**Arabidopsis thaliana RPN7 (26S proteasome non-ATPase regulatory subunit 6 homolog)**

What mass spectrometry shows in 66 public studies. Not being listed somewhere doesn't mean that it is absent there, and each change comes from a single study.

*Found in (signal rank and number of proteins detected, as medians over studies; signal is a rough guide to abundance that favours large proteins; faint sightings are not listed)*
  embryo [#270 of 1900 (1 study)]
  root [#480 of 5700 (6 studies, 220 to 760)]
  whole plant [#570 of 4600 (5 studies, 400 to 2600)]
  cell suspension culture [#600 of 4800 (1 study)]
  cultured cells [#520 of 3500 (3 studies, 410 to 610)]
  leaf trichomes [#280 of 940 (1 study)]
  dry seed [#480 of 2800 (1 study)]
  seedling [#740 of 4000 (17 studies, middle half 640 to 1100)]
  leaf epidermis [#740 of 3700 (1 study)]
  leaf epidermis (Arabidopsis thaliana with Fusarium graminearum) [#740 of 3600 (1 study)]
  seed [#640 of 1400 (3 studies, 240 to 650)]
  shoot [#1200 of 4400 (5 studies, 620 to 1800)]
  leaf [#900 of 2600 (14 studies, middle half 720 to 1100)]
  seedling (Arabidopsis thaliana with Actinacidiphila bryophytorum) [#1000 of 2400 (1 study)]
  seedling (Arabidopsis thaliana with Actinacidiphila cocklensis) [#1000 of 2400 (1 study)]
  rosette [#1400 of 3800 (3 studies, 980 to 1800)]
  mature pollen [#1500 of 3700 (1 study)]

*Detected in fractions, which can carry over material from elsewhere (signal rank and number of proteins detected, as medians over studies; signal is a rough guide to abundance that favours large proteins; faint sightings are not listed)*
  cultured cells, clathrin-coated vesicles [#280 of 3400 (1 study)]
  seed, monosomes [#420 of 6300 (1 study)]
  cell suspension culture, soluble fraction [#450 of 6000 (1 study)]
  inflorescence, nuclei-enriched extract [#450 of 3200 (1 study)]
  leaf, membranes [#580 of 2600 (1 study)]
  seed, polysomes [#870 of 5300 (1 study)]

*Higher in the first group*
  leaves of 5-week-old Arabidopsis thaliana Col-0 plants | 8 h high light vs normal light | 1.7× (n=4)
  seeds of Arabidopsis thaliana accession Col-0 | imbibed (48 h) vs freshly harvested seeds, polysomal fraction | 6× (n=3)
  seedlings of Arabidopsis thaliana Col-0 | 150 mM NaCl for 2 days vs untreated, in Col-0 | 1.9× (n=3)

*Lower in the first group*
  seeds of Arabidopsis thaliana Col-0 | 72 h vs 48 h after imbibition | 5× (n=3)
  whole seedlings of Arabidopsis thaliana Col-0 grown 3 days in the dark | 96 h white light vs 0 h (etiolated) | 1.5× (n=3)

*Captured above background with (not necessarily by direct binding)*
  anti-FLAG pull-downs from roots of Arabidopsis thaliana fei1fei2 seedlings | FLAG-tagged wild-type HSP70-1 pull-down vs untagged control | 2.1× (n=6)
  affinity purifications from Arabidopsis thaliana seedlings | PAG1 pull-down vs untagged Col-0 control, both without ATP | 20× (n=3)
  affinity purifications from Arabidopsis thaliana seedlings | RPT4a pull-down vs untagged Col-0 control, both without ATP | 110× (n=3)
  affinity purifications from Arabidopsis thaliana seedlings | RPT4b pull-down vs untagged Col-0 control, both without ATP | 66× (n=3)
  affinity purifications from Arabidopsis thaliana seedlings | PAG1 pull-down vs untagged Col-0 control, both with ATP | 65× (n=3)
  affinity purifications from Arabidopsis thaliana seedlings | RPT4a pull-down vs untagged Col-0 control, both with ATP | 130× (n=3)
  anti-HA immunoprecipitates from Arabidopsis thaliana seedlings | 3HA-FBW2 pull-down vs Col-0 control | quantified only in FBW2 bait (n=4)
  anti-HA immunoprecipitates from Arabidopsis thaliana seedlings | 3HA-FBW2 pull-down in ago1-27 mutant vs Col-0 control | quantified only in FBW2 in ago1-27 (n=4)
  anti-GFP pull-downs from 7-day-old Arabidopsis thaliana seedlings expressing AP-3β-GFP vs anti-GFP pull-downs from 7-day-old Arabidopsis thaliana seedlings expressing GFP | AP-3β-GFP pull-down vs GFP alone | 18× (n=2)
  anti-GFP pull-downs from three-week-old Arabidopsis thaliana plants | SWP73B-YFP pull-down vs YFP-only control | 2.4× (n=6)
  anti-GFP pull-downs from three-week-old Arabidopsis thaliana plants | SWI3D-YFP pull-down vs YFP-only control | quantified only in SWI3D bait (n=3)

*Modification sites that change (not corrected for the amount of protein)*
  K128 ubiquitination (K-ε-GG) (Q93Y35): 10-day-old Arabidopsis thaliana seedlings | dexamethasone (10 µM, 6 h, VND7 induction) vs mock, in VND7-VP16-GR line | quantified only in VND7 DEX (n=4)